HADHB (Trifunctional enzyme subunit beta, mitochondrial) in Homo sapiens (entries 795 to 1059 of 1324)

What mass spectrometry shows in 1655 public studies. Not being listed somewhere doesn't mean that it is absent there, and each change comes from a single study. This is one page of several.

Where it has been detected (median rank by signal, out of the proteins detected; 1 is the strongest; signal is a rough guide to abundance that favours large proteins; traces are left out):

MelJuSo cells — #890 of 5000 (2 studies, 410 to 1400)
saliva — #440 of 1200 (1 study)
MDA-MB-231-LM2 cells — #950 of 5600 (1 study)
retina — #810 of 4100 (2 studies, 580 to 1000)
seminal vesicle — #550 of 1800 (1 study)
H1688 cells — #600 of 2200 (1 study)
iPSC-derived cardiomyocyte differentiation culture — #850 of 4400 (1 study)
blastocyst — #980 of 5800 (1 study)
pluripotent stem cell-derived neurons — #830 of 4100 (1 study)
occipital cortex — #810 of 3800 (1 study)
hair shaft — #280 of 440 (1 study)
SNU-387 cells — #1000 of 6300 (2 studies, 440 to 1700)
gingiva — #500 of 1400 (1 study)
midbrain organoids — #880 of 4400 (2 studies, 200 to 1600)
Expi293F cells — #780 of 3400 (1 study)
OSU-CLL cells — #390 of 840 (1 study)
RT-112 cells — #680 of 2600 (2 studies, 600 to 760)
blood — #780 of 3400 (1 study)
uterosacral ligament — #400 of 870 (1 study)
pancreatic stellate cells — #720 of 2800 (2 studies, 550 to 890)
Huh-7 Lunet cells — #710 of 2700 (1 study)
SQ20B cells — #780 of 3200 (1 study)
adipose-derived stem cells — #760 of 3100 (1 study)
EBC-1 cells — #970 of 5000 (2 studies, 370 to 1600)
143B cells — #930 of 4500 (1 study)
iPSC-derived neural stem cells (Homo sapiens with Zika virus) — #540 of 1500 (1 study)
NCI-H1650 cells — #800 of 3300 (1 study)
naive pluripotent stem cells — #930 of 4300 (1 study)
3D intestinal model — #470 of 1100 (1 study)
dorsolateral prefrontal cortex — #760 of 2800 (1 study)
MKN cells — #680 of 2200 (1 study)
Huh7 xenograft tumor (Homo sapiens with Mus musculus) — #960 of 4400 (1 study)
H9 embryonic stem cells — #980 of 4600 (1 study)
NBL-S cells — #910 of 3900 (1 study)
LM3 cells — #1100 of 5300 (1 study)
NLF cells — #870 of 3600 (1 study)
IMR-32 cells — #820 of 3200 (1 study)
thrombus — #620 of 1800 (2 studies, 400 to 850)
bile — #670 of 2000 (2 studies, 420 to 920)
bone marrow mesenchymal progenitor cells — #870 of 3500 (1 study)
HPB-ALL cells — #850 of 3200 (1 study)
stratum corneum — #890 of 3500 (1 study)
HCC827 cells — #1000 of 4500 (2 studies, 210 to 1800)
hTERT RPE-1 cells — #1300 of 7100 (3 studies, 440 to 1500)
red blood cells — #340 of 520 (2 studies, 320 to 360)
iPS cells — #880 of 3400 (5 studies, 390 to 1100)
BEAS-2B cells — #1100 of 5100 (2 studies, 660 to 1500)
metastatic tumor — #700 of 2100 (1 study)
WaGa cells (Homo sapiens with Merkel cell polyomavirus) — #990 of 4200 (1 study)
vertebral bone marrow — #420 of 760 (1 study)
circulating osteoprogenitor cells — #820 of 2900 (1 study)
SiHa cells — #590 of 1400 (1 study)
ALL-SIL cells — #900 of 3300 (1 study)
amygdala — #650 of 1700 (1 study)
Flp-In 293 cells — #1400 of 7700 (1 study)
melanoma tumor — #820 of 2700 (1 study)
LN-18 cells — #760 of 2300 (1 study)
temporal lobe — #980 of 3800 (1 study)
neural stem cell spheroids — #830 of 2600 (1 study)
JSQ-3 cells — #920 of 3300 (1 study)
lung microvascular endothelial cells — #1100 of 4600 (1 study)
SUP-T1 cells — #850 of 2700 (2 studies, 660 to 1000)
low-grade serous ovarian cancer cells — #960 of 3400 (1 study)
PeTa cells — #1000 of 3700 (1 study)
SUIT-2.028 cells — #690 of 1700 (1 study)
HEK293T cells (Homo sapiens with Human immunodeficiency virus 2) — #480 of 810 (1 study)
maternal-fetal contact region — #590 of 1200 (1 study)
mammary gland — #530 of 950 (1 study)
spleen — #980 of 3200 (1 study)
pancreatic ductal adenocarcinoma cells — #660 of 1400 (1 study)
LM2 cells — #1500 of 7400 (1 study)
frontal lobe — #950 of 3000 (1 study)
embryoid bodies — #1500 of 7200 (1 study)
MO3.13 cells — #780 of 2000 (3 studies, 770 to 800)
cultured breast cell line — #1500 of 6900 (1 study)
786-O cells — #710 of 1600 (3 studies, 81 to 910)
MOLT-4 cells — #1300 of 5600 (2 studies, 810 to 1800)
cortical neurons — #830 of 2200 (1 study)
H1975 cells — #980 of 3000 (1 study)
mural thrombus — #750 of 1700 (1 study)
3D intestinal model (Homo sapiens with Entamoeba histolytica) — #640 of 1200 (1 study)
lymph node perfusate — #700 of 1500 (1 study)
cortical plate — #920 of 2600 (1 study)
H1944 cells — #960 of 2700 (1 study)
BeWo b30 cells — #1200 of 4000 (1 study)
kidney organoids — #1200 of 3800 (2 studies, 660 to 1700)
tear fluid — #1100 of 3100 (3 studies, 500 to 1400)
RERF-LC-KJ cells — #1100 of 3300 (1 study)
SU-DIPGXIII cells — #980 of 2600 (1 study)
HEK293T cells (Homo sapiens with Severe acute respiratory syndrome coronavirus 2) — #1400 of 5200 (1 study)
HCT-15 cells — #1500 of 5900 (2 studies, 570 to 2400)
hESC-derived organoids — #1700 of 7200 (1 study)
ChiPS4 cells — #1200 of 3900 (1 study)
uterine fluid — #1000 of 2400 (1 study)
ACH-3P cells — #1100 of 2600 (1 study)
NP/inner annulus fibrosus — #670 of 990 (1 study)
mammary epithelial and breast cancer cell lines — #1400 of 4300 (1 study)
hepatic progenitor cells — #1300 of 3400 (1 study)
OCI cells — #1200 of 2900 (1 study)
iPSC-derived midbrain progenitor cells — #1900 of 6700 (1 study)
MKL-1 cells (Homo sapiens with Merkel cell polyomavirus) — #1500 of 3900 (1 study)
outer annulus fibrosus — #1000 of 1500 (1 study)
surgical drain fluid — #1100 of 1700 (1 study)

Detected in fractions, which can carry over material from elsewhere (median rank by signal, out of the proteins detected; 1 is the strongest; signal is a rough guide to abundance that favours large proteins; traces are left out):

substantia nigra, synaptosomes — #13 of 1100 (1 study)
SH-SY5Y cells, mitochondria — #25 of 3000 (1 study)
K562 cells, mitochondria — #28 of 3100 (1 study)
monocyte-derived macrophages, cell surface — #17 of 890 (1 study)
U2OS cells, mitochondria-enriched membranes — #37 of 3900 (1 study)
adipocytes, mitochondria — #28 of 2000 (1 study)
T47D cells, mitochondria — #32 of 2100 (1 study)
MDA-MB-231 cells, mitochondria — #34 of 2100 (1 study)
MOLM-13 cells, mitochondria — #36 of 2100 (1 study)
U2OS cells, mitochondrial membranes — #48 of 3600 (1 study)
liver, low-speed pellet — #59 of 3600 (1 study)
skeletal muscle, mitochondria-enriched fraction — #34 of 1100 (1 study)
HEK293T cells, mitochondria — #56 of 2800 (3 studies, 52 to 58)
U2OS cells, mitochondria — #51 of 2100 (1 study)
fibroblasts, mitochondria — #56 of 2300 (1 study)
retinal pigment epithelium, mitochondria-enriched fraction — #82 of 4100 (1 study)
fibroblasts, mitochondria-enriched membranes — #77 of 3100 (1 study)
MCF-12F cells, mitochondria — #64 of 2100 (1 study)
liver, mitochondria — #31 of 480 (1 study)
HAP1 cells, mitochondria — #75 of 2700 (1 study)
K562 cells, mitochondria insoluble fraction — #75 of 2700 (1 study)
kidney tubulointerstitium, cellular fraction — #65 of 2000 (1 study)
MCF7 cells, nucleus — #46 of 980 (1 study)
metastatic melanoma tissue, extracellular vesicles — #120 of 6000 (1 study)
liver, microsomes — #96 of 3800 (1 study)
umbilical vein endothelial cells, mitochondria — #89 of 2900 (1 study)
DOK cells, migrasomes — #81 of 2300 (1 study)
activated naive B cells, membranes — #29 of 290 (1 study)
HCT116 cells, mitochondria — #75 of 1900 (2 studies, 72 to 78)
glomerulus, cellular fraction — #84 of 2300 (1 study)
umbilical vein endothelial cells, mitochondria (Homo sapiens with Acinetobacter baumannii) — #94 of 2600 (1 study)
glioblastoma cells, mitochondria-associated membranes — #160 of 7500 (1 study)
PC-3 cells, membranes — #140 of 4600 (1 study)
kidney tubulointerstitium, extracellular matrix-enriched fraction — #82 of 1500 (1 study)
iPSC-derived cardiac fibroblast matrix, decellularized extracellular matrix — #160 of 5700 (1 study)
MCF7 cells, membrane and organelle fraction — #95 of 1800 (1 study)
pancreatic cancer cell lines, cell surface — #140 of 3600 (1 study)
engineered vascular tissue, ECM-enriched extract (guanidine) — #210 of 7800 (1 study)
kidney organoids, cellular fraction — #160 of 4100 (1 study)
HEK293 cells, mitochondria — #130 of 2900 (7 studies, 57 to 280)
cerebral cortex, sarkosyl-insoluble fraction — #110 of 1800 (1 study)
liver, RIPA-insoluble fraction — #99 of 1600 (1 study)
SiHa cells, cytoplasm — #120 of 2200 (1 study)
K562 cells, mitochondria soluble fraction — #130 of 2200 (1 study)
hippocampus, RIPA buffer extract — #190 of 4200 (1 study)
IMR-90 cells, insoluble fraction — #260 of 7300 (1 study)
BEL-1 cells, cell surface — #150 of 2300 (1 study)
KOPN-8 cells, cell surface — #140 of 2100 (1 study)
brain, sarkosyl-insoluble fraction — #150 of 2500 (1 study)
HEK293 cells, nucleoplasm — #190 of 3700 (2 studies, 150 to 230)
fibroblasts, organelles — #250 of 6700 (1 study)
gastric mucus, mucus — #99 of 970 (1 study)
glomerulus, extracellular matrix-enriched fraction — #110 of 1100 (1 study)
liver, RIPA-soluble fraction — #160 of 2200 (1 study)
RS4;11 cells, cell surface — #170 of 2600 (1 study)
MIA PaCa-2 cells, membranes — #160 of 2300 (1 study)
fibroblasts, organelles (Homo sapiens with Murine respirovirus) — #280 of 6700 (1 study)
kidney organoids, extracellular matrix — #200 of 3500 (1 study)
spinal cord, synaptoneurosomes — #250 of 5500 (1 study)
engineered vascular tissue, soluble extract — #320 of 8100 (1 study)
cerebral cortex, microvessels — #280 of 6100 (1 study)
induced pluripotent stem cells, mitochondria-enriched membranes — #210 of 3300 (1 study)
HepG2 cells, mitochondria — #150 of 1700 (1 study)
trophectoderm stem cells, cell surface — #120 of 1000 (1 study)
omentum, extracellular matrix — #100 of 730 (1 study)
SH-SY5Y cells, extracellular neuromelanin-like granules — #160 of 1900 (1 study)
HEK293T cells, mitoribosomes — #92 of 580 (1 study)
trophectoderm stem cells, nanovesicles — #180 of 2100 (1 study)
EBV B lymphoblastoid cells, cell surface — #210 of 2700 (1 study)
fibroblasts, nucleus — #340 of 6600 (1 study)
skin, amyloid fibril extract — #180 of 1900 (1 study)
activated naive B cells, organelles — #94 of 470 (1 study)
HEK293F cells, microsomes — #260 of 3500 (1 study)
iPSC-derived cortical neurons, insoluble fraction — #250 of 3200 (1 study)
NCCIT cells, membranes — #260 of 3400 (1 study)
fibroblasts, nucleus (Homo sapiens with Murine respirovirus) — #360 of 6600 (1 study)
aortic valve, core matrisome extract — #120 of 740 (1 study)
AMO-1 cells, cell surface — #230 of 2600 (3 studies, 140 to 280)
cerebral cortex, synaptoneurosomes — #340 of 5400 (1 study)
foreskin fibroblasts, cytoplasm — #360 of 5900 (1 study)
Caco-2 cells, membranes — #240 of 2600 (1 study)
spinal cord, insoluble fraction — #120 of 690 (1 study)
pancreatic cancer cell lines, nucleus — #250 of 2800 (1 study)
myeloma plasma cells, cell surface — #220 of 2000 (1 study)
hippocampus, lysis buffer extract — #320 of 4300 (1 study)
U2OS cells, SDS-insoluble fraction — #150 of 1000 (1 study)
rhabdomyosarcoma cells, membranes — #320 of 4500 (1 study)
L363 cells, cell surface — #270 of 3000 (1 study)
LAPC-4 cells, extracellular vesicles — #370 of 5600 (1 study)
angular gyrus, Sarkosyl-soluble fraction — #310 of 4000 (1 study)
HEK293T cells, lysosomes — #260 of 2700 (1 study)
substantia nigra, neuromelanin granules — #210 of 1800 (1 study)
adipocytes, extracellular vesicles — #160 of 920 (1 study)
MRC-5 cells, extracellular vesicles — #150 of 830 (1 study)
MM.1S cells, cell surface — #280 of 2900 (1 study)
K562 cells, NP-40-soluble fraction — #390 of 5400 (1 study)
16HBE14o- cells, microvesicles — #330 of 3800 (1 study)
vascular smooth muscle cells, extracellular matrix — #120 of 480 (1 study)
SK-BR-3 cells, membranes — #280 of 2500 (1 study)
MIA PaCa-2 cells, cell surface — #220 of 1300 (1 study)
RPMI 8226 cells, cell surface — #320 of 2900 (2 studies, 280 to 350)
Kelly cells, plasma membrane — #340 of 3400 (1 study)
angular gyrus, sarkosyl-insoluble fraction — #520 of 7500 (1 study)
T24 cells, extracellular matrix — #180 of 880 (1 study)
NCI-H358 cells in decellularized lung scaffold, extracellular matrix extract (Homo sapiens with Rattus norvegicus) — #340 of 3000 (1 study)
RPE1 cells, chromatin — #430 of 4600 (1 study)
ARH-77 cells, cell surface — #330 of 2500 (1 study)
skin, cellular extract — #260 of 1500 (1 study)
retina, RIPA buffer extract — #470 of 4600 (1 study)
BV-173 cells, cell surface — #350 of 2500 (1 study)
H1299 cells, nuclear inclusions — #410 of 3300 (1 study)
blood plasma, extracellular vesicles — #350 of 2500 (3 studies, 200 to 460)
bronchial epithelial cells, mucus — #460 of 4000 (1 study)
virions (Human betaherpesvirus 5 with Homo sapiens) — #350 of 2300 (2 studies, 320 to 380)
HAP1 cells, nucleus — #360 of 2400 (1 study)
PC-3 cells, extracellular vesicles — #440 of 3600 (1 study)
HEK293 cells, soluble fraction — #500 of 4300 (1 study)
BEAS-2B cells, cytoplasm — #470 of 3800 (1 study)
TOM-1 cells, cell surface — #370 of 2300 (1 study)
Huh7 cells, cytoplasm — #590 of 5700 (1 study)
HD-MB03 cells, nucleus — #360 of 2200 (1 study)
RPE-1 cells, cell-derived extracellular matrix — #270 of 1200 (1 study)
brain white matter, myelin — #530 of 4600 (1 study)
HEK293 cells, chromatin — #530 of 4500 (1 study)
HEK293T cells, gel filtration complex fractions — #310 of 1500 (1 study)
MDS-L cells, nucleus — #390 of 2400 (1 study)
N/TERT keratinocytes, cell surface — #430 of 2800 (1 study)
MCF-7 cells, extracellular vesicles — #370 of 2100 (1 study)
HEK293T cells, FUS droplets — #400 of 2400 (1 study)
brain microvessels, microvessels — #330 of 1600 (1 study)
SK-N-BE(2)-C cells, plasma membrane — #580 of 4900 (1 study)
HUVEC, extracellular matrix deposit — #340 of 1700 (1 study)
Caco-2 cells, culture medium — #370 of 2000 (1 study)
HCT116 cells, cytoplasm — #460 of 3000 (2 studies, 430 to 480)
plasma cells, cell surface — #500 of 3500 (1 study)
white matter, extracellular vesicles — #500 of 3500 (1 study)
lung fibroblasts, extracellular matrix — #250 of 850 (1 study)
MDA-MB-231 cells, membranes — #560 of 4300 (1 study)
U2OS cells, nucleus — #500 of 3100 (1 study)
HEK293 cells, exported nanoparticle-condensate complexes — #460 of 2500 (1 study)
HCT116 cells, nucleus — #540 of 3500 (3 studies, 310 to 570)
SH-SY5Y cells, cell surface — #440 of 2300 (1 study)
pancreatic stellate cells, cell surface — #390 of 1800 (1 study)
SEM cells, cell surface — #460 of 2400 (1 study)
brain microvascular endothelial cells, extracellular vesicles — #510 of 2900 (1 study)
SK-N-AS cells, plasma membrane — #640 of 4400 (1 study)
dermal fibroblasts, extracellular matrix — #370 of 1400 (1 study)
KG-1a cells, SMA-resistant membranes — #520 of 2700 (1 study)
C-33 A cells, cytoplasm — #480 of 2300 (1 study)
NCI-H358 tumoroids, extracellular matrix extract — #510 of 2500 (1 study)
brain, extracellular matrix — #360 of 1200 (1 study)
PLB-985 cells, extracellular vesicles (Homo sapiens with Aspergillus fumigatus) — #400 of 1500 (1 study)
foreskin fibroblasts, nucleus — #710 of 4500 (1 study)
HCT116 cells, membranes — #590 of 3100 (2 studies, 430 to 750)
IMR-90 cells, lysosomes — #390 of 1300 (1 study)
HL-60 cells, SMA-resistant membranes — #400 of 1400 (1 study)
PLB-985 cells, extracellular vesicles — #420 of 1500 (1 study)
BLaER1 cells, chromatin — #740 of 4800 (1 study)
MDA-MB-231 cells, nucleus — #730 of 4600 (1 study)
HL-60 cells, nucleus — #470 of 1900 (1 study)
BJ fibroblasts, protein aggregates — #420 of 1500 (1 study)
REH cells, cell surface — #530 of 2300 (1 study)